atuD Citronellyl-CoA dehydrogenase involved in catabolism of citronellol, Pseudomonas aeruginosa [Q9HZV8]

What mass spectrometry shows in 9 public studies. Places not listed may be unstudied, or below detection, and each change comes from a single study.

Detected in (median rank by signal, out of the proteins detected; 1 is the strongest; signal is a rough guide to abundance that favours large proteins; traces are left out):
• cultured cells; no. 1700 of 3000 (7 studies, 170 to 2400)
• cultured cells (Pseudomonas aeruginosa with Pseudomonas phage WCHPA-P1); no. 2000 of 3400 (1 study)
• cultured cells (Pseudomonas aeruginosa with Pseudomonas phage phiKZ); no. 1800 of 2700 (1 study)

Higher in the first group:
• hydrogen peroxide (2 h) vs untreated 2 h control [Pseudomonas aeruginosa clinical isolate LESB58 grown in cation-adjusted Mueller-Hinton broth]: 3.6x (n=4)